Title: PNP (Purine nucleoside phosphorylase) in Canis lupus

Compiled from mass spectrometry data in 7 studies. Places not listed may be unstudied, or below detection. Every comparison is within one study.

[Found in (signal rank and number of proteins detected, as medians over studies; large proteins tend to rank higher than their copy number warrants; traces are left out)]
* mammary tumor | no. 40 of 2000 (1 study)
* endothelial colony-forming cells | no. 85 of 7200 (1 study)
* MDCK cells (Canis lupus familiaris with Influenza A virus) | no. 170 of 1300 (1 study)
* SI-6 cells (Canis lupus familiaris with Influenza A virus) | no. 190 of 1300 (1 study)

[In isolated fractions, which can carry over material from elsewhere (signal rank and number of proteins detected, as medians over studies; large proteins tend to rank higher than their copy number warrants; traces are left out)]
* duodenum, mucus | no. 28 of 3300 (1 study)
* jejunum, mucus | no. 31 of 3500 (1 study)
* ileum, mucus | no. 52 of 3100 (1 study)
* proximal colon, mucus | no. 220 of 3200 (1 study)
* distal colon, mucus | no. 240 of 3600 (1 study)
* cecum, mucus | no. 220 of 2700 (1 study)
* adipose-derived mesenchymal stem cells, culture medium | no. 170 of 770 (1 study)
* cerebrospinal fluid, extracellular vesicles | no. 320 of 1300 (1 study)
* dog uterine stromal cells, extracellular vesicles | no. 570 of 2200 (1 study)

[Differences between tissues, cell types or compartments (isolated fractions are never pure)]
* SEC fraction 3 (EV-enriched) vs intact CSF [pooled cerebrospinal fluid from dogs]: 15× higher (n=3)
* SEC fraction 3 vs SEC fraction 5 [pooled cerebrospinal fluid from dogs]: 36× higher (n=3)
* proximal colon vs jejunum [gastrointestinal mucus from dogs]: 5.2× lower (n=2)